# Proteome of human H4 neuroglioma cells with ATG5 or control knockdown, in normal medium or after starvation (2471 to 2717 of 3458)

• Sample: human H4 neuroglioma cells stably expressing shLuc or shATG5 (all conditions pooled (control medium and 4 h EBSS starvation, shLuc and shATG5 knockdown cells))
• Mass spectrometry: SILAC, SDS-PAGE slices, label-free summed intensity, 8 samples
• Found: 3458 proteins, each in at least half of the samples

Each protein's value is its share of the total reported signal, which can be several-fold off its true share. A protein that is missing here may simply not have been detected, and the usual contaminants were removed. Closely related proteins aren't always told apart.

| symbol | protein name | share (ppm) | detected in |
| --- | --- | --- | --- |
| WDR36 | WD repeat-containing protein 36 | 8.9 | 8/8 |
| HNRNPLL | Heterogeneous nuclear ribonucleoprotein L-like | 8.9 | 8/8 |
| TBC1D15 | TBC1 domain family member 15 | 8.9 | 8/8 |
| ERLIN1 | Erlin-1 | 8.9 | 8/8 |
| RRP1 | Ribosomal RNA processing protein 1 homolog A | 8.9 | 6/8 |
| NDUFA7 | NADH dehydrogenase [ubiquinone] 1 alpha subcomplex subunit 7 | 8.9 | 8/8 |
| VPS33A | Vacuolar protein sorting-associated protein 33A | 8.8 | 8/8 |
| THUMPD3 | tRNA (guanine(6)-N(2))-methyltransferase THUMP3 | 8.8 | 8/8 |
| WASHC2A/WASHC2C | WASH complex subunit 2A | 8.8 | 8/8 |
| JAGN1 | Protein jagunal homolog 1 | 8.8 | 8/8 |
| MRPL38 | Large ribosomal subunit protein mL38 | 8.8 | 8/8 |
| CIRBP | Cold-inducible RNA-binding protein | 8.8 | 8/8 |
| PROCR | Endothelial protein C receptor | 8.8 | 7/8 |
| BCR | Breakpoint cluster region protein | 8.7 | 8/8 |
| UEVLD | Ubiquitin-conjugating enzyme E2 variant 3 | 8.7 | 8/8 |
| TFB2M | Dimethyladenosine transferase 2, mitochondrial | 8.7 | 7/8 |
| CPD | Carboxypeptidase D | 8.7 | 8/8 |
| ANXA8L1/ANXA8 | Annexin A8-like protein 1 | 8.7 | 8/8 |
| GTF3C4 | General transcription factor 3C polypeptide 4 | 8.7 | 8/8 |
| ALDH6A1 | Methylmalonate-semialdehyde/malonate-semialdehyde dehydrogenase [acylating], mitochondrial | 8.6 | 8/8 |
| MAIP1 | m-AAA protease-interacting protein 1, mitochondrial | 8.6 | 8/8 |
| RETSAT | All-trans-retinol 13,14-reductase | 8.6 | 8/8 |
| SNW1 | SNW domain-containing protein 1 | 8.6 | 8/8 |
| GABARAPL1 | Gamma-aminobutyric acid receptor-associated protein-like 1 | 8.6 | 8/8 |
| KDELR2 | ER lumen protein-retaining receptor 2 | 8.6 | 8/8 |
| CFAP20 | Cilia- and flagella-associated protein 20 | 8.6 | 8/8 |
| SMAD2/SMAD3 | Mothers against decapentaplegic homolog 2 | 8.6 | 8/8 |
| HTATSF1 | 17S U2 SnRNP complex component HTATSF1 | 8.6 | 8/8 |
| HINT3 | Adenosine 5'-monophosphoramidase HINT3 | 8.5 | 8/8 |
| FKBP15 | FK506-binding protein 15 | 8.5 | 8/8 |
| ERGIC3 | Endoplasmic reticulum-Golgi intermediate compartment protein 3 | 8.5 | 8/8 |
| FAM98B | Protein FAM98B | 8.5 | 8/8 |
| OAS3 | 2'-5'-oligoadenylate synthase 3 | 8.5 | 8/8 |
| TRMT5 | tRNA (guanine(37)-N(1))-methyltransferase | 8.5 | 8/8 |
| GINS4 | DNA replication complex GINS protein SLD5 | 8.5 | 8/8 |
| ABRACL | Costars family protein ABRACL | 8.5 | 8/8 |
| ERG28 | Ergosterol biosynthetic protein 28 homolog | 8.5 | 8/8 |
| IK | Protein Red | 8.5 | 8/8 |
| SMARCE1 | SWI/SNF-related matrix-associated actin-dependent regulator of chromatin subfamily E member 1 | 8.4 | 8/8 |
| GSK3B | Glycogen synthase kinase-3 beta | 8.4 | 8/8 |
| PIK3R4 | Phosphoinositide 3-kinase regulatory subunit 4 | 8.4 | 8/8 |
| DTD1 | D-aminoacyl-tRNA deacylase 1 | 8.4 | 8/8 |
| EIPR1 | EARP and GARP complex-interacting protein 1 | 8.4 | 8/8 |
| PIGS | GPI-anchor transamidase component PIGS | 8.3 | 7/8 |
| SNTB2 | Beta-2-syntrophin | 8.3 | 8/8 |
| MOCOS | Molybdenum cofactor sulfurase | 8.3 | 8/8 |
| HSDL1 | Inactive hydroxysteroid dehydrogenase-like protein 1 | 8.3 | 8/8 |
| CCDC88C | Protein Daple | 8.3 | 6/8 |
| YIPF4 | Protein YIPF4 | 8.3 | 8/8 |
| ANLN | Anillin | 8.2 | 8/8 |
| NDUFB5 | NADH dehydrogenase [ubiquinone] 1 beta subcomplex subunit 5, mitochondrial | 8.2 | 8/8 |
| WASHC5 | WASH complex subunit 5 | 8.2 | 8/8 |
| AFAP1 | Actin filament-associated protein 1 | 8.2 | 8/8 |
| RAB3D/RAB3A | Ras-related protein Rab-3D | 8.2 | 8/8 |
| CARMIL1 | F-actin-uncapping protein LRRC16A | 8.1 | 8/8 |
| TST | Thiosulfate sulfurtransferase | 8.1 | 7/8 |
| DMD | Dystrophin | 8.1 | 6/8 |
| CXADR | Coxsackievirus and adenovirus receptor | 8.1 | 8/8 |
| CTR9 | RNA polymerase-associated protein CTR9 homolog | 8.1 | 8/8 |
| PRKACB | cAMP-dependent protein kinase catalytic subunit beta | 8.1 | 8/8 |
| TTC27 | Tetratricopeptide repeat protein 27 | 8.1 | 7/8 |
| CHCHD6 | MICOS complex subunit MIC25 | 8.1 | 8/8 |
| HDAC1 | Histone deacetylase 1 | 8 | 7/8 |
| ZC3H4 | Zinc finger CCCH domain-containing protein 4 | 8 | 8/8 |
| MDN1 | Midasin | 8 | 7/8 |
| LRRC8D | Volume-regulated anion channel subunit LRRC8D | 8 | 8/8 |
| SLC29A1 | Equilibrative nucleoside transporter 1 | 8 | 8/8 |
| SQOR | Sulfide:quinone oxidoreductase, mitochondrial | 8 | 7/8 |
| QTRT1 | Queuine tRNA-ribosyltransferase catalytic subunit 1 | 8 | 8/8 |
| DIP2B | Disco-interacting protein 2 homolog B | 8 | 8/8 |
| EPS15 | Epidermal growth factor receptor substrate 15 | 8 | 8/8 |
| OTUD6B | Deubiquitinase OTUD6B | 8 | 8/8 |
| S100A9 | Protein S100-A9 | 8 | 8/8 |
| ADI1 | Acireductone dioxygenase | 8 | 8/8 |
| BCL10 | B-cell lymphoma/leukemia 10 | 8 | 8/8 |
| FNTA | Protein farnesyltransferase/geranylgeranyltransferase type-1 subunit alpha | 7.9 | 8/8 |
| TRMT61A | tRNA (adenine(58)-N(1))-methyltransferase catalytic subunit TRMT61A | 7.9 | 8/8 |
| CRYZL1 | Quinone oxidoreductase-like protein 1 | 7.9 | 8/8 |
| ANAPC2 | Anaphase-promoting complex subunit 2 | 7.8 | 7/8 |
| ABRAXAS2 | BRISC complex subunit Abraxas 2 | 7.8 | 8/8 |
| SDC4 | Syndecan-4 | 7.8 | 7/8 |
| CCS | Copper chaperone for superoxide dismutase | 7.8 | 8/8 |
| APOBEC3C | DNA dC->dU-editing enzyme APOBEC-3C | 7.7 | 8/8 |
| TGFBR1 | TGF-beta receptor type-1 | 7.7 | 7/8 |
| TFAP2D | Transcription factor AP-2-delta | 7.7 | 6/8 |
| STAG2 | Cohesin subunit SA-2 | 7.7 | 8/8 |
| AQR | RNA helicase aquarius | 7.7 | 8/8 |
| ASCC3 | Activating signal cointegrator 1 complex subunit 3 | 7.7 | 7/8 |
| SMPD4 | Sphingomyelin phosphodiesterase 4 | 7.7 | 8/8 |
| ATP6V0D1 | V-type proton ATPase subunit d 1 | 7.7 | 8/8 |
| TRAM1 | Translocating chain-associated membrane protein 1 | 7.7 | 8/8 |
| TFCP2 | Alpha-globin transcription factor CP2 | 7.6 | 8/8 |
| ZC3HAV1L | Zinc finger CCCH-type antiviral protein 1-like | 7.6 | 8/8 |
| WARS2 | Tryptophan--tRNA ligase, mitochondrial | 7.6 | 8/8 |
| THBS1 | Thrombospondin-1 | 7.6 | 7/8 |
| RING1 | E3 ubiquitin-protein ligase RING1 | 7.5 | 8/8 |
| FAHD2A | Oxaloacetate tautomerase FAHD2A, mitochondrial | 7.5 | 8/8 |
| EEFSEC | Selenocysteine-specific elongation factor | 7.5 | 8/8 |
| USP48 | Ubiquitin carboxyl-terminal hydrolase 48 | 7.5 | 8/8 |
| AUP1 | Lipid droplet-regulating VLDL assembly factor AUP1 | 7.5 | 8/8 |
| PDCD2L | Programmed cell death protein 2-like | 7.5 | 8/8 |
| CHMP2B | Charged multivesicular body protein 2b | 7.5 | 8/8 |
| SPECC1 | Cytospin-B | 7.4 | 8/8 |
| JPT1 | Jupiter microtubule associated homolog 1 | 7.4 | 8/8 |
| RIMOC1 | RAB7A-interacting MON1-CCZ1 complex subunit 1 | 7.4 | 8/8 |
| MIA3 | Transport and Golgi organization protein 1 homolog | 7.4 | 8/8 |
| DDAH2 | Putative hydrolase DDAH2 | 7.4 | 8/8 |
| FDXR | NADPH:adrenodoxin oxidoreductase, mitochondrial | 7.4 | 7/8 |
| CDK9 | Cyclin-dependent kinase 9 | 7.3 | 8/8 |
| ARL8A | ADP-ribosylation factor-like protein 8A | 7.3 | 7/8 |
| MRPL3 | Large ribosomal subunit protein uL3m | 7.3 | 8/8 |
| PNN | Pinin | 7.3 | 8/8 |
| ALG2 | Alpha-1,3/1,6-mannosyltransferase ALG2 | 7.3 | 7/8 |
| NDUFV3 | NADH dehydrogenase [ubiquinone] flavoprotein 3, mitochondrial | 7.3 | 7/8 |
| YLPM1 | YLP motif-containing protein 1 | 7.3 | 8/8 |
| MVD | Diphosphomevalonate decarboxylase | 7.3 | 8/8 |
| DNAAF5 | Dynein axonemal assembly factor 5 | 7.2 | 8/8 |
| UPF2 | Regulator of nonsense transcripts 2 | 7.2 | 6/8 |
| ERC1 | ELKS/Rab6-interacting/CAST family member 1 | 7.2 | 8/8 |
| TBCE | Tubulin-specific chaperone E | 7.2 | 8/8 |
| SLFN5 | Schlafen family member 5 | 7.2 | 6/8 |
| BABAM2 | BRISC and BRCA1-A complex member 2 | 7.2 | 8/8 |
| COMMD2 | COMM domain-containing protein 2 | 7.2 | 8/8 |
| CCDC25 | Coiled-coil domain-containing protein 25 | 7.2 | 8/8 |
| AARSD1 | Alanyl-tRNA editing protein Aarsd1 | 7.2 | 7/8 |
| TKFC | Triokinase/FMN cyclase | 7.2 | 8/8 |
| LSM12 | Protein LSM12 | 7.2 | 8/8 |
| MAPT | Microtubule-associated protein tau | 7.1 | 8/8 |
| GGCX | Vitamin K-dependent gamma-carboxylase | 7.1 | 7/8 |
| VMA21 | Vacuolar ATPase assembly integral membrane protein VMA21 | 7.1 | 7/8 |
| NSUN5 | 28S rRNA (cytosine-C(5))-methyltransferase | 7.1 | 8/8 |
| UBL5 | Ubiquitin-like protein 5 | 7.1 | 8/8 |
| UBE4B | Ubiquitin conjugation factor E4 B | 7.1 | 7/8 |
| PKP3 | Plakophilin-3 | 7.1 | 8/8 |
| TIMM8A | Mitochondrial import inner membrane translocase subunit Tim8 A | 7.1 | 8/8 |
| SAFB | Scaffold attachment factor B1 | 7 | 7/8 |
| TTI2 | TELO2-interacting protein 2 | 7 | 8/8 |
| PLIN2 | Perilipin-2 | 7 | 8/8 |
| GPN1 | GPN-loop GTPase 1 | 7 | 8/8 |
| MPC2 | Mitochondrial pyruvate carrier 2 | 7 | 8/8 |
| ECHDC1 | Ethylmalonyl-CoA decarboxylase | 7 | 7/8 |
| PCYT1A/PCYT1B | Choline-phosphate cytidylyltransferase A | 7 | 8/8 |
| GTF3C3 | General transcription factor 3C polypeptide 3 | 7 | 8/8 |
| SELENOF | Selenoprotein F | 7 | 8/8 |
| HSPA13 | Heat shock 70 kDa protein 13 | 7 | 7/8 |
| PAF1 | RNA polymerase II-associated factor 1 homolog | 6.9 | 8/8 |
| CHMP4A |  | 6.9 | 8/8 |
| SLC25A19 | Mitochondrial thiamine pyrophosphate carrier | 6.9 | 8/8 |
| ITGA2 | Integrin alpha-2 | 6.9 | 8/8 |
| TMBIM6 | Bax inhibitor 1 | 6.9 | 8/8 |
| KRR1 | KRR1 small subunit processome component homolog | 6.9 | 7/8 |
| MRPL22 | Large ribosomal subunit protein uL22m | 6.9 | 8/8 |
| RBM22 | Pre-mRNA-splicing factor RBM22 | 6.9 | 8/8 |
| PTPN23 | Tyrosine-protein phosphatase non-receptor type 23 | 6.9 | 7/8 |
| PAWR | PRKC apoptosis WT1 regulator protein | 6.9 | 8/8 |
| SSU72 | RNA polymerase II subunit A C-terminal domain phosphatase SSU72 | 6.9 | 8/8 |
| QSOX2 | Sulfhydryl oxidase 2 | 6.9 | 8/8 |
| SLC25A29 | Mitochondrial basic amino acids transporter | 6.9 | 7/8 |
| RNF213 | E3 ubiquitin-protein ligase RNF213 | 6.9 | 8/8 |
| TTC9C | Tetratricopeptide repeat protein 9C | 6.9 | 8/8 |
| FAM114A1 | Protein NOXP20 | 6.8 | 8/8 |
| ARHGAP21 | Rho GTPase-activating protein 21 | 6.8 | 8/8 |
| VTI1B | Vesicle transport through interaction with t-SNAREs homolog 1B | 6.8 | 8/8 |
| POLR2B | DNA-directed RNA polymerase II subunit RPB2 | 6.8 | 8/8 |
| TAOK1 | Serine/threonine-protein kinase TAO1 | 6.8 | 8/8 |
| ATXN3 | Ataxin-3 | 6.8 | 6/8 |
| BDH2 | Dehydrogenase/reductase SDR family member 6 | 6.8 | 8/8 |
| GALNT7 | N-acetylgalactosaminyltransferase 7 | 6.8 | 8/8 |
| ELP3 | Elongator complex protein 3 | 6.8 | 7/8 |
| ALDH1L2 | Mitochondrial 10-formyltetrahydrofolate dehydrogenase | 6.7 | 8/8 |
| ECE2 | Endothelin-converting enzyme 2 | 6.7 | 8/8 |
| RDH10 | Retinol dehydrogenase 10 | 6.7 | 7/8 |
| ACAD11 | Acyl-CoA dehydrogenase family member 11 | 6.7 | 8/8 |
| ABCD1 | ATP-binding cassette sub-family D member 1 | 6.7 | 7/8 |
| MRPS30 | Large ribosomal subunit protein mL65 | 6.7 | 8/8 |
| HNRNPH2 | Heterogeneous nuclear ribonucleoprotein H2 | 6.7 | 6/8 |
| DNAAF10 | Dynein axonemal assembly factor 10 | 6.7 | 8/8 |
| MRPS35 | Small ribosomal subunit protein mS35 | 6.7 | 8/8 |
| ARHGAP17 | Rho GTPase-activating protein 17 | 6.7 | 8/8 |
| DDX54 | ATP-dependent RNA helicase DDX54 | 6.7 | 8/8 |
| YBEY | Endoribonuclease YbeY | 6.7 | 8/8 |
| RNASEH2A | Ribonuclease H2 subunit A | 6.7 | 8/8 |
| RWDD1 | RWD domain-containing protein 1 | 6.6 | 8/8 |
| FAF1 | FAS-associated factor 1 | 6.6 | 8/8 |
| HERC4 | Probable E3 ubiquitin-protein ligase HERC4 | 6.6 | 8/8 |
| ARIH1 | E3 ubiquitin-protein ligase ARIH1 | 6.6 | 8/8 |
| RPTOR | Regulatory-associated protein of mTOR | 6.6 | 8/8 |
| PRKCA | Protein kinase C alpha type | 6.6 | 7/8 |
| FAR1 | Fatty acyl-CoA reductase 1 | 6.6 | 7/8 |
| ZC3H14 | Zinc finger CCCH domain-containing protein 14 | 6.6 | 8/8 |
| SRA1 | Steroid receptor RNA activator 1 | 6.6 | 8/8 |
| PDK4 | [Pyruvate dehydrogenase (acetyl-transferring)] kinase isozyme 4, mitochondrial | 6.5 | 8/8 |
| MET | Hepatocyte growth factor receptor | 6.5 | 8/8 |
| NES | Nestin | 6.5 | 8/8 |
| OGFOD1 | Prolyl 3-hydroxylase OGFOD1 | 6.5 | 8/8 |
| KDM1A | Lysine-specific histone demethylase 1A | 6.4 | 8/8 |
| BNIP1 | Vesicle transport protein SEC20 | 6.4 | 8/8 |
| DHTKD1 | 2-oxoadipate dehydrogenase complex component E1 | 6.4 | 8/8 |
| PTMS | Parathymosin | 6.4 | 8/8 |
| RBM15 | RNA-binding protein 15 | 6.4 | 7/8 |
| PDLIM2 | PDZ and LIM domain protein 2 | 6.4 | 8/8 |
| WRNIP1 | ATPase WRNIP1 | 6.4 | 8/8 |
| CYSTM1 | Cysteine-rich and transmembrane domain-containing protein 1 | 6.4 | 8/8 |
| SUMF2 | Inactive C-alpha-formylglycine-generating enzyme 2 | 6.3 | 8/8 |
| METTL13 | eEF1A lysine and N-terminal methyltransferase | 6.3 | 8/8 |
| DHRS7B | Dehydrogenase/reductase SDR family member 7B | 6.3 | 8/8 |
| TMT1A | Thiol S-methyltransferase TMT1A | 6.3 | 8/8 |
| CLCC1 | Chloride channel CLIC-like protein 1 | 6.3 | 8/8 |
| GFUS | GDP-L-fucose synthase | 6.3 | 8/8 |
| GALE | UDP-glucose 4-epimerase | 6.3 | 8/8 |
| GBX2/GBX1 | Homeobox protein GBX-2 | 6.2 | 6/8 |
| XRCC1 | DNA repair protein XRCC1 | 6.2 | 8/8 |
| LETMD1 | LETM1 domain-containing protein 1 | 6.2 | 8/8 |
| EFL1 | Elongation factor-like GTPase 1 | 6.2 | 8/8 |
| COQ9 | Ubiquinone biosynthesis protein COQ9, mitochondrial | 6.2 | 8/8 |
| ARIH2 | E3 ubiquitin-protein ligase ARIH2 | 6.2 | 8/8 |
| LSS | Lanosterol synthase | 6.2 | 8/8 |
| HPF1 | Histone PARylation factor 1 | 6.2 | 8/8 |
| PGGT1B | Geranylgeranyl transferase type-1 subunit beta | 6.2 | 8/8 |
| MTFP1 | Mitochondrial fission process protein 1 | 6.1 | 8/8 |
| HDHD3 | Haloacid dehalogenase-like hydrolase domain-containing protein 3 | 6.1 | 8/8 |
| NOP10 | H/ACA ribonucleoprotein complex subunit 3 | 6.1 | 8/8 |
| DUS2 | tRNA-dihydrouridine(20) synthase [NAD(P)+]-like | 6.1 | 7/8 |
| TMEM165 | Putative divalent cation/proton antiporter TMEM165 | 6.1 | 8/8 |
| AGR2 | Anterior gradient protein 2 homolog | 6.1 | 8/8 |
| MAVS | Mitochondrial antiviral-signaling protein | 6.1 | 8/8 |
| SCYL2 | SCY1-like protein 2 | 6.1 | 8/8 |
| CIAO2A | Cytosolic iron-sulfur assembly component 2A | 6.1 | 8/8 |
| MLH1 | DNA mismatch repair protein Mlh1 | 6.1 | 8/8 |
| RTL8C | Retrotransposon Gag-like protein 8C | 6 | 8/8 |
| NDUFB1 | NADH dehydrogenase [ubiquinone] 1 beta subcomplex subunit 1 | 6 | 8/8 |
| GINS3 | DNA replication complex GINS protein PSF3 | 6 | 8/8 |
| NDUFS5 | NADH dehydrogenase [ubiquinone] iron-sulfur protein 5 | 6 | 8/8 |
| SMIM13 | Small integral membrane protein 13 | 5.9 | 8/8 |
| RRAS2 | Ras-related protein R-Ras2 | 5.9 | 8/8 |
| PIH1D1 | PIH1 domain-containing protein 1 | 5.9 | 7/8 |
| NPTX1 | Neuronal pentraxin-1 | 5.9 | 6/8 |
| PTBP3 | Polypyrimidine tract-binding protein 3 | 5.9 | 8/8 |
| EXOSC8 | Exosome complex component RRP43 | 5.9 | 8/8 |
| ERAL1 | GTPase Era, mitochondrial | 5.9 | 8/8 |
| ANKZF1 | tRNA endonuclease ANKZF1 | 5.9 | 7/8 |
| LGALSL | Galectin-related protein | 5.9 | 8/8 |
| CYB5A | Cytochrome b5 | 5.9 | 8/8 |
| RABIF | Guanine nucleotide exchange factor MSS4 | 5.9 | 8/8 |
| MRPL16 | Large ribosomal subunit protein uL16m | 5.8 | 8/8 |
| CTSA | Lysosomal protective protein | 5.8 | 8/8 |
| PSMB9 | Proteasome subunit beta type-9 | 5.8 | 8/8 |